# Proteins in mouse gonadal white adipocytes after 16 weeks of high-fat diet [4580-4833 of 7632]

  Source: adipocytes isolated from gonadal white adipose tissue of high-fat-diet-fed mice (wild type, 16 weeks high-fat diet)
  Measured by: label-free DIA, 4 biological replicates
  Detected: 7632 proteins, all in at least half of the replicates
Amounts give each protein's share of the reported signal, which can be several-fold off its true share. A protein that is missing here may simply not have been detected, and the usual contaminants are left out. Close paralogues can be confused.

  Retinoic acid receptor responder protein 2 (Rarres2) — 13 ppm
  Poly(rC)-binding protein 2 (Pcbp2) — 13 ppm
  Protein bicaudal D homolog 2 (Bicd2) — 13 ppm
  Transmembrane protein 70, mitochondrial (Tmem70) — 13 ppm
  Oxysterol-binding protein-related protein 2 (Osbpl2) — 13 ppm
  Coiled-coil domain-containing protein 167 (Ccdc167) — 13 ppm
  Haloacid dehalogenase-like hydrolase domain-containing 5 (Hdhd5) — 13 ppm
  Large neutral amino acids transporter small subunit 4 (Slc43a2) — 13 ppm
  small monomeric GTPase (Rergl) — 13 ppm
  Ras-related protein Rab-43 (Rab43) — 13 ppm
  Presenilin-associated rhomboid-like protein, mitochondrial (Parl) — 13 ppm
  Protein BUD31 homolog (Bud31) — 13 ppm
  Transmembrane protein 158 (Tmem158) — 13 ppm, detected in 3 of 4
  B-cell lymphoma/leukemia 10 (Bcl10) — 13 ppm
  TBC1 domain family member 10A (Tbc1d10a) — 13 ppm
  Beta-1,3-galactosyl-O-glycosyl-glycoprotein beta-1,6-N-acetylglucosaminyltransferase (Gcnt1) — 13 ppm
  Chromobox protein homolog 5 (Cbx5) — 13 ppm
  Aspartate--tRNA ligase, mitochondrial (Dars2) — 13 ppm
  Chromatin remodeling regulator CECR2 (Cecr2) — 13 ppm
  RAC-alpha serine/threonine-protein kinase (Akt1) — 13 ppm
  Upstream-binding protein 1 (Ubp1) — 13 ppm
  Mitochondrial fission regulator 1-like (Mtfr1l) — 13 ppm
  Ankyrin repeat domain-containing protein 17 (Ankrd17) — 13 ppm
  Family with sequence similarity 98, member C (Fam98c) — 13 ppm
  Spartin (Spart) — 13 ppm
  Golgi-associated plant pathogenesis-related protein 1 (Glipr2) — 13 ppm
  Phosphatidylinositol 3,4,5-trisphosphate 3-phosphatase and dual-specificity protein phosphatase PTEN (Pten) — 13 ppm
  Histone PARylation factor 1 (Hpf1) — 13 ppm
  BLOC-1-related complex subunit 5 (Borcs5) — 13 ppm
  GRB10-interacting GYF protein 2 (Gigyf2) — 13 ppm
  Coronin-2A (Coro2a) — 13 ppm
  Anoctamin-7 (Ano7) — 13 ppm
  Large ribosomal subunit protein bL34m (Mrpl34) — 13 ppm
  Myotubularin-related protein 9 (Mtmr9) — 13 ppm
  Gamma-tubulin complex component 2 (Tubgcp2) — 13 ppm
  Bcl-2-like protein 1 (Bcl2l1) — 13 ppm
  ATP-binding cassette sub-family A member 9 (Abca9) — 13 ppm
  Protein FAM107B (Fam107b) — 13 ppm
  Enhancer of mRNA-decapping protein 3 (Edc3) — 13 ppm
  Class II histocompatibility antigen, M beta 1 chain (H2-DMb1) — 13 ppm
  Small ribosomal subunit protein mS31 (Mrps31) — 13 ppm
  Nuclear receptor corepressor 2 (Ncor2) — 13 ppm
  Programmed cell death protein 4 (Pdcd4) — 13 ppm
  Ubiquitin-conjugating enzyme E2 G1 (Ube2g1) — 13 ppm
  DNA-directed RNA polymerase II subunit RPB11 (Polr2j) — 13 ppm
  Cerebral cavernous malformations protein 2 homolog (Ccm2) — 13 ppm
  E3 ubiquitin-protein ligase RMND5A (Rmnd5a) — 13 ppm
  Epimerase family protein SDR39U1 (Sdr39u1) — 13 ppm
  F-box only protein 22 (Fbxo22) — 13 ppm
  Ectonucleotide pyrophosphatase/phosphodiesterase family member 3 (Enpp3) — 13 ppm
  Exportin-T (Xpot) — 13 ppm
  Exportin-4 (Xpo4) — 13 ppm
  Transmembrane emp24 domain-containing protein 3 (Tmed3) — 13 ppm
  Protein CASP (Cux1) — 13 ppm
  Latent-transforming growth factor beta-binding protein 3 (Ltbp3) — 13 ppm
  Protein cereblon (Crbn) — 13 ppm
  Methionine-R-sulfoxide reductase B3, mitochondrial (Msrb3) — 13 ppm
  Properdin (Cfp) — 13 ppm
  Proline-rich AKT1 substrate 1 (Akt1s1) — 13 ppm
  Mitochondrial outer membrane protein SLC25A46 (Slc25a46) — 13 ppm
  Dynein axonemal assembly factor 5 (Dnaaf5) — 13 ppm
  Tyrosine--tRNA ligase, mitochondrial (Yars2) — 13 ppm
  Poly(A) polymerase alpha (Papola) — 13 ppm
  U6 snRNA-associated Sm-like protein LSm2 (Lsm2) — 13 ppm
  MKI67 FHA domain-interacting nucleolar phosphoprotein (Nifk) — 13 ppm
  Zinc finger FYVE domain-containing protein 1 (Zfyve1) — 13 ppm
  Microtubule-associated protein RP/EB family member 3 (Mapre3) — 13 ppm
  Elongator complex protein 5 (Elp5) — 13 ppm
  Echinoderm microtubule-associated protein-like 4 (Eml4) — 13 ppm
  Mothers against decapentaplegic homolog 4 (Smad4) — 13 ppm
  Beclin-1 (Becn1) — 13 ppm
  HECT domain E3 ubiquitin protein ligase 4 (Hectd4) — 13 ppm
  Dipeptidyl peptidase 9 (Dpp9) — 13 ppm
  Ribosomal oxygenase 2 (Riox2) — 13 ppm
  Homeodomain-only protein (Hopx) — 13 ppm, detected in 3 of 4
  Pre-mRNA-splicing factor SYF1 (Xab2) — 13 ppm
  Uncharacterized protein CXorf38 homolog (Q8C5K5) — 13 ppm
  F-box only protein 7 (Fbxo7) — 13 ppm
  Mitochondrial intermediate peptidase (Mipep) — 13 ppm
  Phosducin-like protein (Pdcl) — 13 ppm
  Processing of 1, ribonuclease P/MRP family, (S. cerevisiae) (Pop1) — 13 ppm
  PSME3-interacting protein (Psme3ip1) — 13 ppm
  Plakophilin-4 (Pkp4) — 13 ppm
  Scavenger receptor cysteine-rich type 1 protein M130 (Cd163) — 13 ppm
  2310028H24Rik protein (Fam219a) — 13 ppm
  Methyltransferase like 27 (Mettl27) — 13 ppm
  Serine/threonine-protein kinase PAK 1 (Pak1) — 13 ppm
  Autophagy-related protein 16-1 (Atg16l1) — 13 ppm
  Histone H3-like centromeric protein A (Cenpa) — 13 ppm
  FYVE, RhoGEF and PH domain-containing protein 4 (Fgd4) — 13 ppm
  Ubiquinol-cytochrome c reductase complex assembly factor 4 (Uqcc4) — 13 ppm
  Structural maintenance of chromosomes protein 4 (Smc4) — 13 ppm
  E3 ubiquitin-protein ligase RNF128 (Rnf128) — 13 ppm
  Transcription initiation factor IIA subunit 2 (Gtf2a2) — 13 ppm
  Nuclear pore complex protein Nup107 (Nup107) — 13 ppm
  Selenoprotein M (Selenom) — 13 ppm
  Fibulin-5 (Fbln5) — 13 ppm
  Dip2c protein (Dip2c) — 13 ppm
  UV radiation resistance-associated protein (Uvrag) — 13 ppm
  Zinc finger FYVE domain-containing protein 21 (Zfyve21) — 13 ppm
  Proto-oncogene tyrosine-protein kinase Src (Src) — 13 ppm
  Histone H2B type 2-E (H2bc21) — 13 ppm
  Mitochondrial coenzyme A diphosphatase NUDT8 (Nudt8) — 13 ppm
  BAG family molecular chaperone regulator 2 (Bag2) — 13 ppm
  Intermembrane lipid transfer protein VPS13A (Vps13a) — 13 ppm
  Transmembrane protein 106B (Tmem106b) — 13 ppm
  DnaJ homolog subfamily C member 9 (Dnajc9) — 13 ppm
  WD repeat-containing protein 43 (Wdr43) — 13 ppm
  Tyrosine-protein phosphatase non-receptor type 18 (Ptpn18) — 13 ppm
  Rab-like protein 3 (Rabl3) — 13 ppm
  Megakaryocyte-associated tyrosine-protein kinase (Matk) — 13 ppm
  NudC domain-containing protein 3 (Nudcd3) — 13 ppm
  Probable tRNA(His) guanylyltransferase (Thg1l) — 13 ppm
  tRNA (guanine(37)-N(1))-methyltransferase (Trmt5) — 13 ppm
  Elongation factor 1-alpha 2 (Eef1a2) — 13 ppm
  Mitochondrial inner membrane m-AAA protease component AFG3L1 (Afg3l1) — 13 ppm
  Immunoglobulin heavy variable 1-31 (Ighv1-31) — 13 ppm
  DNA polymerase beta (Polb) — 13 ppm
  Protein FRG1 (Frg1) — 13 ppm
  Bifunctional methylenetetrahydrofolate dehydrogenase/cyclohydrolase, mitochondrial (Mthfd2) — 13 ppm
  Acyl-coenzyme A thioesterase 11 (Acot11) — 13 ppm
  Aminoacylase-1 (Acy1) — 13 ppm
  Ceramide synthase 6 (Cers6) — 13 ppm
  Caspase-7 (Casp7) — 13 ppm
  Zinc phosphodiesterase ELAC protein 2 (Elac2) — 13 ppm
  Ribosomal RNA processing protein 1 homolog A (Rrp1) — 13 ppm
  Ephrin type-B receptor 2 (Ephb2) — 13 ppm
  Transmembrane 9 superfamily member 1 (Tm9sf1) — 13 ppm
  Ubiquitin-conjugating enzyme E2 B (Ube2b) — 13 ppm
  Lysosomal dipeptide transporter MFSD1 (Mfsd1) — 13 ppm
  Nucleoredoxin (Nxn) — 13 ppm
  CXADR-like membrane protein (Clmp) — 13 ppm
  SH3 domain and tetratricopeptide repeats 1 (Sh3tc1) — 13 ppm
  ATPase family, AAA domain containing 2B (Atad2b) — 13 ppm
  N-terminal amino-acid N(alpha)-acetyltransferase NatA (Naa12) — 13 ppm
  Pumilio homolog 3 (Pum3) — 13 ppm
  Ubiquitin-like-conjugating enzyme ATG10 (Atg10) — 13 ppm
  ATP-binding cassette sub-family B member 10, mitochondrial (Abcb10) — 13 ppm
  Exosome complex exonuclease RRP42 (Exosc7) — 13 ppm
  A630010A05Rik — 13 ppm, detected in 3 of 4
  Gamma-tubulin complex component 3 (Tubgcp3) — 13 ppm
  Phosphatidylcholine transfer protein (Pctp) — 13 ppm
  Mitochondrial potassium channel (Ccdc51) — 13 ppm
  Fibronectin type-III domain-containing protein 3A (Fndc3a) — 13 ppm
  Glypican-1 (Gpc1) — 13 ppm
  BTB/POZ domain-containing protein KCTD4 (Kctd4) — 13 ppm
  Probable JmjC domain-containing histone demethylation protein 2C (Jmjd1c) — 13 ppm
  Cotranscriptional regulator ARB2A (Arb2a) — 13 ppm
  Isochorismatase domain-containing protein 2B (Isoc2b) — 13 ppm
  Reticulophagy regulator 2 (Retreg2) — 13 ppm
  RNA polymerase II-associated factor 1 homolog (Paf1) — 13 ppm
  Phospholipid transfer protein C2CD2L (C2cd2l) — 13 ppm
  Kelch-like protein 9 (Klhl9) — 13 ppm
  TBC1 domain family member 23 (Tbc1d23) — 13 ppm
  NudC domain-containing protein 1 (Nudcd1) — 13 ppm
  Large ribosomal subunit protein mL54 (Mrpl54) — 13 ppm
  Phosphatidylinositol 4-phosphate 3-kinase C2 domain-containing subunit alpha (Pik3c2a) — 13 ppm
  RNA polymerase II subunit A C-terminal domain phosphatase (Ctdp1) — 12 ppm
  Ppfia1 protein (Ppfia1) — 12 ppm
  Glutathione S-transferase Mu 4 (Gstm4) — 12 ppm
  Regulator of G-protein signaling 22 (Rgs22) — 12 ppm, detected in 3 of 4
  Inositol polyphosphate 5-phosphatase OCRL (Ocrl) — 12 ppm
  2-acylglycerol O-acyltransferase 2 (Mogat2) — 12 ppm
  Selenoprotein H (Selenoh) — 12 ppm
  Clusterin (Clu) — 12 ppm
  Microtubule-associated tumor suppressor 1 homolog (Mtus1) — 12 ppm
  Calcium/calmodulin-dependent protein kinase type 1D (Camk1d) — 12 ppm
  Annexin A8 (Anxa8) — 12 ppm
  SWI/SNF-related matrix-associated actin-dependent regulator of chromatin subfamily A containing DEAD/H box 1 (Smarcad1) — 12 ppm
  DENN domain-containing protein 1A (Dennd1a) — 12 ppm
  Short coiled-coil protein (Scoc) — 12 ppm
  Urokinase plasminogen activator surface receptor (Plaur) — 12 ppm
  Cytoplasmic polyadenylation element-binding protein 4 (Cpeb4) — 12 ppm
  ubiquitinyl hydrolase 1 (Usp31) — 12 ppm
  Docking protein 3 (Dok3) — 12 ppm
  Low-density lipoprotein receptor (Ldlr) — 12 ppm
  Cyclin-dependent kinase 9 (Cdk9) — 12 ppm
  Deoxyguanosine kinase, mitochondrial (Dguok) — 12 ppm
  5'-deoxynucleotidase HDDC2 (Hddc2) — 12 ppm
  Golgi phosphoprotein 3-like (Golph3l) — 12 ppm
  Exosome complex component 10 (Exosc10) — 12 ppm
  Protein phosphatase PTC7 homolog (Pptc7) — 12 ppm
  Protein farnesyltransferase subunit beta (Fntb) — 12 ppm
  Transducin-like enhancer protein 3 (Tle3) — 12 ppm
  WW domain-containing oxidoreductase (Wwox) — 12 ppm
  Integral membrane protein GPR137B (Gpr137b) — 12 ppm
  Negative elongation factor A (Nelfa) — 12 ppm
  Constitutive coactivator of PPAR-gamma-like protein 2 (Fam120c) — 12 ppm
  Rho guanine nucleotide exchange factor 18 (Arhgef18) — 12 ppm
  Ribonuclease H2 subunit C (Rnaseh2c) — 12 ppm
  Complement decay-accelerating factor, GPI-anchored (Cd55) — 12 ppm
  Triple functional domain protein (Trio) — 12 ppm
  Bone marrow proteoglycan (Prg2) — 12 ppm
  Tax1-binding protein 1 homolog (Tax1bp1) — 12 ppm
  Nesprin-3 (Syne3) — 12 ppm
  Cytochrome P450 26B1 (Cyp26b1) — 12 ppm
  60S ribosomal export protein NMD3 (Nmd3) — 12 ppm
  U3 small nucleolar RNA-associated protein 18 homolog (Utp18) — 12 ppm
  E3 ubiquitin-protein ligase HERC2 (Herc2) — 12 ppm
  SEC14 domain and spectrin repeat-containing protein 1 (Sestd1) — 12 ppm
  Apolipoprotein B-100 (Apob) — 12 ppm
  Dymeclin (Dym) — 12 ppm
  Probable E3 ubiquitin-protein ligase IRF2BPL (Irf2bpl) — 12 ppm
  Threonine synthase-like 2 (Thnsl2) — 12 ppm
  STE20/SPS1-related proline-alanine-rich protein kinase (Stk39) — 12 ppm
  DnaJ homolog subfamily C member 10 (Dnajc10) — 12 ppm
  Adenylate cyclase type 7 (Adcy7) — 12 ppm
  Cyclic AMP-responsive element-binding protein 5 (Creb5) — 12 ppm, detected in 3 of 4
  Esterase OVCA2 (Ovca2) — 12 ppm
  Cytochrome c oxidase subunit 7A1, mitochondrial (Cox7a1) — 12 ppm
  Phosphatidylinositol 3,4,5-trisphosphate-dependent Rac exchanger 1 protein (Prex1) — 12 ppm
  Homeodomain leucine zipper-encoding gene (Homez) — 12 ppm
  Glycoprotein integral membrane protein 1 (Ginm1) — 12 ppm
  Nucleolus and neural progenitor protein (Nepro) — 12 ppm, detected in 3 of 4
  AT-rich interactive domain-containing protein 1B (Arid1b) — 12 ppm
  E3 ubiquitin-protein ligase ZNF598 (Znf598) — 12 ppm
  Cytoplasmic FMR1-interacting protein 2 (Cyfip2) — 12 ppm
  Cohesin subunit SA-2 (Stag2) — 12 ppm
  Cytochrome P450 2S1 (Cyp2s1) — 12 ppm
  Core histone macro-H2A.2 (Macroh2a2) — 12 ppm
  Large ribosomal subunit protein uL2m (Mrpl2) — 12 ppm
  ORM1-like protein 1 (Ormdl1) — 12 ppm
  Protocadherin-12 (Pcdh12) — 12 ppm
  Synergin gamma (Synrg) — 12 ppm
  Ribosomal protein S6 kinase beta-2 (Rps6kb2) — 12 ppm
  NCK-interacting protein with SH3 domain (Nckipsd) — 12 ppm
  Alpha-ketoglutarate-dependent dioxygenase FTO (Fto) — 12 ppm
  CCR4-NOT transcription complex subunit 10 (Cnot10) — 12 ppm
  Transmembrane and coiled-coil domains protein 1 (Tmcc1) — 12 ppm
  Neuron navigator 1 (Nav1) — 12 ppm
  Gamma-secretase subunit APH-1A (Aph1a) — 12 ppm
  BTB/POZ domain-containing adapter for CUL3-mediated RhoA degradation protein 3 (Kctd10) — 12 ppm
  Rho GTPase-activating protein 5 (Arhgap5) — 12 ppm
  Decreased expression in renal and prostate cancer protein (Derpc) — 12 ppm
  Glycosaminoglycan xylosylkinase (Fam20b) — 12 ppm
  Squalene synthase (Fdft1) — 12 ppm
  Microfibrillar-associated protein 1A (Mfap1a) — 12 ppm
  NHS-like protein 3 (Nhsl3) — 12 ppm
  Mitochondrial import inner membrane translocase subunit Tim21 (Timm21) — 12 ppm
  Rhomboid-related protein 4 (Rhbdd1) — 12 ppm
  Insulin receptor (Insr) — 12 ppm
  Inhibitor of nuclear factor kappa-B kinase subunit alpha (Chuk) — 12 ppm
  ATP-dependent RNA helicase DHX8 (Dhx8) — 12 ppm
  Probable rRNA-processing protein EBP2 (Ebna1bp2) — 12 ppm
  Solute carrier family 4 (anion exchanger), member 1, adaptor protein (Slc4a1ap) — 12 ppm
  Immunoglobulin superfamily member 6 (Igsf6) — 12 ppm
  Tudor and KH domain-containing protein (Tdrkh) — 12 ppm
  Macrophage colony-stimulating factor 1 receptor (Csf1r) — 12 ppm
  FGGY carbohydrate kinase domain-containing protein (Fggy) — 12 ppm
  Interleukin-6 receptor subunit beta (Il6st) — 12 ppm
  Replication factor C subunit 3 (Rfc3) — 12 ppm
  RNA-binding protein 26 (Rbm26) — 12 ppm
  Immunoglobulin J chain (Jchain) — 12 ppm
  UDP-galactose translocator (Slc35a2) — 12 ppm